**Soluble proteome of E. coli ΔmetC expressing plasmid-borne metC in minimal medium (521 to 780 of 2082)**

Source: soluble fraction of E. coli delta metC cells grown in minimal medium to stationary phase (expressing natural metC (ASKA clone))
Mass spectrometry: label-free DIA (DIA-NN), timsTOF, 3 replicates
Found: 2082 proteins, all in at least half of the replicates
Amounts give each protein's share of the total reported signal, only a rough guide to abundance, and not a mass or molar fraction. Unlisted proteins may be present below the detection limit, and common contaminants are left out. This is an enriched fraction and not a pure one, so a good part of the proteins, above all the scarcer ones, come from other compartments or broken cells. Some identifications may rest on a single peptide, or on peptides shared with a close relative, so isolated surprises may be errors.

521. sra Stationary-phase-induced ribosome-associated protein; 350 ppm, usual location: cytoplasm
522. glk Glucokinase; 350 ppm, usual location: cytoplasm
523. nuoG NADH-quinone oxidoreductase subunit G; 350 ppm, usual location: cytoplasm and cell inner membrane
524. gpmB Probable phosphoglycerate mutase GpmB; 340 ppm
525. ychN Protein YchN; 340 ppm
526. folX Dihydroneopterin triphosphate 2'-epimerase; 340 ppm
527. tcyP L-cystine transporter TcyP; 340 ppm, usual location: cell inner membrane
528. cirA Colicin I receptor; 330 ppm, usual location: cell outer membrane
529. deaD ATP-dependent RNA helicase DeaD; 330 ppm, usual location: cytoplasm
530. ppnP Pyrimidine/purine nucleoside phosphorylase; 330 ppm
531. sdhB Succinate dehydrogenase iron-sulfur subunit; 330 ppm, usual location: cell inner membrane
532. ydcF Protein YdcF; 330 ppm
533. ptsN Nitrogen regulatory protein; 330 ppm, usual location: cytoplasm
534. yicC Endoribonuclease YicC; 330 ppm
535. iraP Anti-adapter protein IraP; 330 ppm, usual location: cytoplasm
536. thiB Thiamine-binding periplasmic protein; 330 ppm, usual location: periplasm
537. erpA Iron-sulfur cluster insertion protein ErpA; 330 ppm
538. cueO Multicopper oxidase CueO; 330 ppm, usual location: periplasm
539. lpxD UDP-3-O-(3-hydroxymyristoyl)glucosamine N-acyltransferase; 320 ppm
540. hemE Uroporphyrinogen decarboxylase; 320 ppm, usual location: cytoplasm
541. iscU Iron-sulfur cluster assembly scaffold protein IscU; 320 ppm
542. ppnN Pyrimidine/purine nucleotide 5'-monophosphate nucleosidase; 320 ppm
543. cysH Phosphoadenosine 5'-phosphosulfate reductase; 320 ppm, usual location: cytoplasm
544. msrA Peptide methionine sulfoxide reductase MsrA; 320 ppm
545. pmbA Metalloprotease PmbA; 320 ppm, usual location: cytoplasm
546. aroE Shikimate dehydrogenase (NADP(+)); 320 ppm
547. hinT Purine nucleoside phosphoramidase; 320 ppm
548. gpmI 2,3-bisphosphoglycerate-independent phosphoglycerate mutase; 320 ppm
549. dut Deoxyuridine 5'-triphosphate nucleotidohydrolase; 320 ppm, usual location: cytoplasm
550. nlpA Lipoprotein 28; 320 ppm, usual location: cell inner membrane
551. yjdC HTH-type transcriptional regulator YjdC; 310 ppm
552. yqgE UPF0301 protein YqgE; 310 ppm
553. ilvI Acetolactate synthase isozyme 3 large subunit; 310 ppm
554. ycaC Probable hydrolase YcaC; 310 ppm
555. nfuA Fe/S biogenesis protein NfuA; 310 ppm
556. purR HTH-type transcriptional repressor PurR; 310 ppm
557. ompF Outer membrane porin F; 310 ppm, usual location: cell outer membrane
558. gcvR Glycine cleavage system transcriptional repressor; 310 ppm, usual location: cytoplasm
559. yeiP Elongation factor P-like protein; 310 ppm
560. dhaL PEP-dependent dihydroxyacetone kinase, ADP-binding subunit DhaL; 310 ppm, usual location: cytoplasm
561. mprA Transcriptional repressor MprA; 300 ppm
562. pyrD Dihydroorotate dehydrogenase (quinone); 300 ppm, usual location: cell membrane
563. yceD Large ribosomal RNA subunit accumulation protein YceD; 300 ppm
564. efp Elongation factor P; 300 ppm, usual location: cytoplasm
565. maeA NAD-dependent malic enzyme; 300 ppm
566. btuE Thioredoxin/glutathione peroxidase BtuE; 300 ppm, usual location: periplasm
567. folP Dihydropteroate synthase; 300 ppm
568. pntB NAD(P) transhydrogenase subunit beta; 300 ppm, usual location: cell inner membrane
569. mioC Protein MioC; 300 ppm
570. nuoF NADH-quinone oxidoreductase subunit F; 300 ppm
571. folA Dihydrofolate reductase; 300 ppm
572. pckA Phosphoenolpyruvate carboxykinase (ATP); 300 ppm, usual location: cytoplasm
573. topA DNA topoisomerase 1; 300 ppm
574. yceI Protein YceI; 300 ppm, usual location: periplasm
575. uspE Universal stress protein E; 300 ppm, usual location: cytoplasm
576. pncB Nicotinate phosphoribosyltransferase; 290 ppm
577. yaaA DNA-binding and peroxide stress resistance protein YaaA; 290 ppm, usual location: cytoplasm
578. proC Pyrroline-5-carboxylate reductase; 290 ppm, usual location: cytoplasm
579. gatB PTS system galactitol-specific EIIB component; 290 ppm, usual location: cytoplasm
580. osmE Osmotically-inducible putative lipoprotein OsmE; 290 ppm, usual location: cell inner membrane
581. mpl UDP-N-acetylmuramate--L-alanyl-gamma-D-glutamyl-meso-2,6-diaminoheptandioate ligase; 290 ppm, usual location: secreted
582. entH Proofreading thioesterase EntH; 290 ppm, usual location: cytoplasm
583. polA DNA polymerase I; 290 ppm
584. yagU Inner membrane protein YagU; 290 ppm, usual location: cell inner membrane
585. hpt Hypoxanthine phosphoribosyltransferase; 290 ppm, usual location: cytoplasm
586. ytfP Gamma-glutamylcyclotransferase family protein YtfP; 290 ppm
587. nadA Quinolinate synthase; 290 ppm, usual location: cytoplasm
588. selD Selenide, water dikinase; 290 ppm
589. der GTPase Der; 290 ppm
590. ubiE Ubiquinone/menaquinone biosynthesis C-methyltransferase UbiE; 280 ppm, usual location: cytoplasm
591. deoB Phosphopentomutase; 280 ppm, usual location: cytoplasm
592. dnaJ Chaperone protein DnaJ; 280 ppm, usual location: cytoplasm
593. nfsA Oxygen-insensitive NADPH nitroreductase; 280 ppm
594. argS Arginine--tRNA ligase; 280 ppm, usual location: cytoplasm
595. cysM Cysteine synthase B; 280 ppm
596. glcB Malate synthase G; 280 ppm, usual location: cytoplasm
597. ispB Octaprenyl diphosphate synthase; 280 ppm
598. dtd D-aminoacyl-tRNA deacylase; 280 ppm, usual location: cytoplasm
599. murF UDP-N-acetylmuramoyl-tripeptide--D-alanyl-D-alanine ligase; 280 ppm, usual location: cytoplasm
600. dacC D-alanyl-D-alanine carboxypeptidase DacC; 280 ppm, usual location: cell inner membrane
601. ygfB UPF0149 protein YgfB; 280 ppm
602. gcvP Glycine dehydrogenase (decarboxylating); 270 ppm
603. ftsA Cell division protein FtsA; 270 ppm, usual location: cell inner membrane
604. usg USG-1 protein; 270 ppm
605. rsmC Ribosomal RNA small subunit methyltransferase C; 270 ppm, usual location: cytoplasm
606. rdgC Recombination-associated protein RdgC; 270 ppm, usual location: cytoplasm and nucleoid
607. yiaF Uncharacterized protein YiaF; 270 ppm
608. aroP Aromatic amino acid transport protein AroP; 270 ppm, usual location: cell inner membrane
609. fimC Chaperone protein FimC; 270 ppm, usual location: periplasm
610. tcyJ L-cystine-binding protein TcyJ; 270 ppm, usual location: periplasm
611. slyA Transcriptional regulator SlyA; 270 ppm
612. allR HTH-type transcriptional repressor AllR; 270 ppm
613. dcyD D-cysteine desulfhydrase; 270 ppm
614. ybeZ PhoH-like protein; 260 ppm, usual location: cytoplasm
615. ygiW Protein YgiW; 260 ppm, usual location: periplasm
616. prfC Peptide chain release factor RF3; 260 ppm, usual location: cytoplasm
617. ybeD UPF0250 protein YbeD; 260 ppm
618. yegP UPF0339 protein YegP; 260 ppm
619. proQ RNA chaperone ProQ; 260 ppm, usual location: cytoplasm
620. rpoZ DNA-directed RNA polymerase subunit omega; 260 ppm
621. mug G/U mismatch-specific DNA glycosylase; 260 ppm, usual location: cytoplasm
622. gsiB Glutathione-binding protein GsiB; 260 ppm, usual location: periplasm
623. ybcJ Putative RNA-binding protein YbcJ; 260 ppm
624. ppx Exopolyphosphatase; 260 ppm, usual location: cell membrane
625. nrdE Ribonucleoside-diphosphate reductase 2 subunit alpha; 260 ppm
626. nuoB NADH-quinone oxidoreductase subunit B; 250 ppm, usual location: cell inner membrane
627. atpF ATP synthase subunit b; 250 ppm, usual location: cell inner membrane
628. ybfF Esterase YbfF; 250 ppm
629. ddlA D-alanine--D-alanine ligase A; 250 ppm, usual location: cytoplasm
630. pflA Pyruvate formate-lyase 1-activating enzyme; 250 ppm, usual location: cytoplasm
631. yggS Pyridoxal phosphate homeostasis protein; 250 ppm
632. ycaO Ribosomal protein S12 methylthiotransferase accessory factor YcaO; 250 ppm
633. fre NAD(P)H-flavin reductase; 250 ppm
634. lepA Elongation factor 4; 250 ppm, usual location: cell inner membrane
635. tehB Tellurite methyltransferase; 250 ppm, usual location: cytoplasm
636. cyoA Cytochrome bo(3) ubiquinol oxidase subunit 2; 250 ppm, usual location: cell inner membrane
637. mtnN 5'-methylthioadenosine/S-adenosylhomocysteine nucleosidase; 250 ppm
638. argB Acetylglutamate kinase; 250 ppm, usual location: cytoplasm
639. argA Amino-acid acetyltransferase; 250 ppm, usual location: cytoplasm
640. engB Probable GTP-binding protein EngB; 250 ppm
641. speB Agmatinase; 250 ppm
642. truD tRNA pseudouridine synthase D; 250 ppm
643. glnE Bifunctional glutamine synthetase adenylyltransferase/adenylyl-removing enzyme; 250 ppm
644. dapB 4-hydroxy-tetrahydrodipicolinate reductase; 250 ppm, usual location: cytoplasm
645. murD UDP-N-acetylmuramoylalanine--D-glutamate ligase; 250 ppm, usual location: cytoplasm
646. argE Acetylornithine deacetylase; 250 ppm, usual location: cytoplasm
647. yrdA Protein YrdA; 240 ppm
648. rapA RNA polymerase-associated protein RapA; 240 ppm
649. fkpB FKBP-type 16 kDa peptidyl-prolyl cis-trans isomerase; 240 ppm
650. ftsH ATP-dependent zinc metalloprotease FtsH; 240 ppm, usual location: cell inner membrane
651. bamD Outer membrane protein assembly factor BamD; 240 ppm, usual location: cell outer membrane
652. talA Transaldolase A; 240 ppm, usual location: cytoplasm
653. yeiG S-formylglutathione hydrolase YeiG; 240 ppm
654. orn Oligoribonuclease; 240 ppm, usual location: cytoplasm
655. ompT Protease 7; 240 ppm, usual location: cell outer membrane
656. gmk Guanylate kinase; 240 ppm, usual location: cytoplasm
657. rsuA Ribosomal small subunit pseudouridine synthase A; 240 ppm
658. dkgB Methylglyoxal reductase DkgB; 240 ppm, usual location: cytoplasm
659. folC Dihydrofolate synthase/folylpolyglutamate synthase; 240 ppm
660. rfbB dTDP-glucose 4,6-dehydratase 1; 240 ppm
661. iaaA Isoaspartyl peptidase; 240 ppm
662. nusB Transcription antitermination protein NusB; 240 ppm
663. cmk Cytidylate kinase; 230 ppm, usual location: cytoplasm
664. qorA Quinone oxidoreductase 1; 230 ppm
665. nadC Nicotinate-nucleotide pyrophosphorylase [carboxylating]; 230 ppm
666. moeA Molybdopterin molybdenumtransferase; 230 ppm
667. trmA tRNA/tmRNA (uracil-C(5))-methyltransferase; 230 ppm
668. kdsD Arabinose 5-phosphate isomerase KdsD; 230 ppm
669. fabZ 3-hydroxyacyl-[acyl-carrier-protein] dehydratase FabZ; 230 ppm, usual location: cytoplasm
670. sspB Stringent starvation protein B; 230 ppm
671. yjhU Uncharacterized transcriptional regulator YjhU; 230 ppm
672. oxyR DNA-binding transcriptional dual regulator OxyR; 230 ppm
673. hscA Chaperone protein HscA; 230 ppm
674. miaB tRNA-2-methylthio-N(6)-dimethylallyladenosine synthase; 230 ppm, usual location: cytoplasm
675. fadE Acyl-coenzyme A dehydrogenase; 230 ppm
676. anmK Anhydro-N-acetylmuramic acid kinase; 230 ppm
677. ribA GTP cyclohydrolase-2; 230 ppm
678. gabT 4-aminobutyrate aminotransferase GabT; 230 ppm
679. proB Glutamate 5-kinase; 230 ppm, usual location: cytoplasm
680. tgt Queuine tRNA-ribosyltransferase; 230 ppm
681. yfcZ UPF0381 protein YfcZ; 230 ppm
682. speC Constitutive ornithine decarboxylase; 230 ppm
683. cysQ 3'(2'),5'-bisphosphate nucleotidase CysQ; 230 ppm, usual location: cell inner membrane
684. proXp-y Multifunctional Ser/Thr-tRNA deacylase ProXp-y; 220 ppm, usual location: cytoplasm
685. gcvA Glycine cleavage system transcriptional activator; 220 ppm, usual location: cytoplasm
686. metN Methionine import ATP-binding protein MetN; 220 ppm, usual location: cell inner membrane
687. yfeX Dye-decolorizing peroxidase YfeX; 220 ppm, usual location: cytoplasm
688. ftsY Signal recognition particle receptor FtsY; 220 ppm, usual location: cell inner membrane and cytoplasm
689. frmR Transcriptional repressor FrmR; 220 ppm, usual location: cytoplasm
690. yhjE Inner membrane metabolite transport protein YhjE; 220 ppm, usual location: cell inner membrane
691. ilvD Dihydroxy-acid dehydratase; 220 ppm
692. xthA Exodeoxyribonuclease III; 220 ppm
693. tyrR HTH-type transcriptional regulatory protein TyrR; 220 ppm, usual location: cytoplasm
694. tldD Metalloprotease TldD; 220 ppm
695. creA Protein CreA; 220 ppm
696. pth Peptidyl-tRNA hydrolase; 220 ppm, usual location: cytoplasm
697. pepT Peptidase T; 220 ppm, usual location: cytoplasm
698. ilvN Acetolactate synthase isozyme 1 small subunit; 220 ppm
699. oppF Oligopeptide transport ATP-binding protein OppF; 220 ppm, usual location: cell inner membrane
700. nuoI NADH-quinone oxidoreductase subunit I; 220 ppm, usual location: cell inner membrane
701. modF ABC transporter ATP-binding protein ModF; 220 ppm, usual location: cell inner membrane
702. rpe Ribulose-phosphate 3-epimerase; 220 ppm
703. fnr Fumarate and nitrate reduction regulatory protein; 220 ppm, usual location: cytoplasm
704. diaA DnaA initiator-associating protein DiaA; 220 ppm
705. dnaN Beta sliding clamp; 220 ppm, usual location: cytoplasm
706. yciA Acyl-CoA thioester hydrolase YciA; 220 ppm
707. prc Tail-specific protease; 220 ppm, usual location: cell inner membrane
708. purN Phosphoribosylglycinamide formyltransferase; 220 ppm
709. yeeN Probable transcriptional regulatory protein YeeN; 210 ppm, usual location: cytoplasm
710. tsx Nucleoside-specific channel-forming protein Tsx; 210 ppm, usual location: cell outer membrane
711. dgt Deoxyguanosinetriphosphate triphosphohydrolase; 210 ppm
712. poxB Pyruvate dehydrogenase [ubiquinone]; 210 ppm, usual location: cell inner membrane
713. ilvA L-threonine dehydratase biosynthetic IlvA; 210 ppm
714. ynaE Uncharacterized protein YnaE; 210 ppm
715. cysC Adenylyl-sulfate kinase; 210 ppm
716. glnQ Glutamine transport ATP-binding protein GlnQ; 210 ppm, usual location: cell inner membrane
717. rhlE ATP-dependent RNA helicase RhlE; 210 ppm, usual location: cytoplasm
718. ygiF Inorganic triphosphatase; 210 ppm
719. hsdM Type I restriction enzyme EcoKI methylase subunit; 210 ppm
720. cydA Cytochrome bd-I ubiquinol oxidase subunit 1; 210 ppm, usual location: cell inner membrane
721. yibF Uncharacterized GST-like protein YibF; 210 ppm
722. yidA Sugar phosphatase YidA; 210 ppm
723. rng Ribonuclease G; 210 ppm, usual location: cytoplasm and cell inner membrane
724. ispG 4-hydroxy-3-methylbut-2-en-1-yl diphosphate synthase (flavodoxin); 210 ppm
725. ydiJ D-2-hydroxyglutarate dehydrogenase; 210 ppm
726. rhlB ATP-dependent RNA helicase RhlB; 210 ppm, usual location: cytoplasm
727. yqfB N(4)-acetylcytidine amidohydrolase; 210 ppm
728. ibpB Small heat shock protein IbpB; 210 ppm, usual location: cytoplasm
729. fpr Flavodoxin/ferredoxin--NADP reductase; 210 ppm, usual location: cytoplasm
730. zapG Z-ring associated protein G; 200 ppm, usual location: cell inner membrane
731. mrp Iron-sulfur cluster carrier protein; 200 ppm
732. acrA Multidrug efflux pump subunit AcrA; 200 ppm, usual location: cell inner membrane
733. ybaB Nucleoid-associated protein YbaB; 200 ppm, usual location: cytoplasm and nucleoid
734. dld Quinone-dependent D-lactate dehydrogenase; 200 ppm, usual location: cell inner membrane
735. serB Phosphoserine phosphatase; 200 ppm
736. wecE dTDP-4-amino-4,6-dideoxygalactose transaminase; 200 ppm
737. bioA Adenosylmethionine-8-amino-7-oxononanoate aminotransferase; 200 ppm, usual location: cytoplasm
738. nuoC NADH-quinone oxidoreductase subunit C/D; 200 ppm, usual location: cytoplasm and cell inner membrane
739. thyA Thymidylate synthase; 200 ppm, usual location: cytoplasm
740. fiu Catecholate siderophore receptor Fiu; 200 ppm, usual location: cell outer membrane
741. srmB ATP-dependent RNA helicase SrmB; 200 ppm, usual location: cytoplasm
742. yciT Uncharacterized HTH-type transcriptional regulator YciT; 200 ppm
743. fmt Methionyl-tRNA formyltransferase; 200 ppm
744. dhaM PEP-dependent dihydroxyacetone kinase, phosphoryl donor subunit DhaM; 200 ppm
745. yahK Aldehyde reductase YahK; 200 ppm
746. ubiK Ubiquinone biosynthesis accessory factor UbiK; 200 ppm, usual location: cytoplasm
747. rluC Ribosomal large subunit pseudouridine synthase C; 200 ppm
748. yhhX Uncharacterized oxidoreductase YhhX; 200 ppm
749. metJ Met repressor; 200 ppm, usual location: cytoplasm
750. hxpB Hexitol phosphatase B; 200 ppm
751. clpA ATP-dependent Clp protease ATP-binding subunit ClpA; 200 ppm
752. cysB HTH-type transcriptional regulator CysB; 200 ppm, usual location: cytoplasm
753. rluF Dual-specificity RNA pseudouridine synthase RluF; 200 ppm
754. hemB Delta-aminolevulinic acid dehydratase; 190 ppm
755. dacA D-alanyl-D-alanine carboxypeptidase DacA; 190 ppm, usual location: cell inner membrane
756. ycaK Uncharacterized NAD(P)H oxidoreductase YcaK; 190 ppm
757. livF High-affinity branched-chain amino acid transport ATP-binding protein LivF; 190 ppm
758. bglX Periplasmic beta-glucosidase; 190 ppm, usual location: periplasm
759. dps DNA protection during starvation protein; 190 ppm, usual location: cytoplasm and nucleoid
760. ttcA tRNA-cytidine(32) 2-sulfurtransferase; 190 ppm, usual location: cytoplasm
761. yeaG Serine/threonine kinase YeaG; 190 ppm, usual location: cytoplasm
762. evgA DNA-binding transcriptional activator EvgA; 190 ppm, usual location: cytoplasm
763. cysE Serine acetyltransferase; 190 ppm, usual location: cytoplasm
764. gshA Glutamate--cysteine ligase; 190 ppm
765. pspA Phage shock protein A; 190 ppm, usual location: cytoplasm and cell inner membrane
766. ygiC Putative acid--amine ligase YgiC; 190 ppm
767. trmJ tRNA (cytidine/uridine-2'-O-)-methyltransferase TrmJ; 190 ppm, usual location: cytoplasm
768. yobA Protein YobA; 190 ppm, usual location: periplasm
769. pssA CDP-diacylglycerol--serine O-phosphatidyltransferase PssA; 190 ppm, usual location: cytoplasm and cell inner membrane
770. zapA Cell division protein ZapA; 190 ppm, usual location: cytoplasm
771. fes Iron(III) enterobactin esterase; 190 ppm, usual location: cytoplasm
772. prmB Ribosomal protein uL3 glutamine methyltransferase; 190 ppm
773. obgE GTPase ObgE/CgtA; 190 ppm, usual location: cytoplasm
774. dhaK PEP-dependent dihydroxyacetone kinase, dihydroxyacetone-binding subunit DhaK; 190 ppm
775. hflX GTPase HflX; 190 ppm, usual location: cytoplasm
776. rlmM Ribosomal RNA large subunit methyltransferase M; 190 ppm, usual location: cytoplasm
777. yghU Disulfide-bond oxidoreductase YghU; 180 ppm
778. ydcI Uncharacterized HTH-type transcriptional regulator YdcI; 180 ppm, detected in 2 of 3
779. ubiG Ubiquinone biosynthesis O-methyltransferase; 180 ppm, usual location: cytoplasm
780. feoB Fe(2+) transporter FeoB; 180 ppm, usual location: cell inner membrane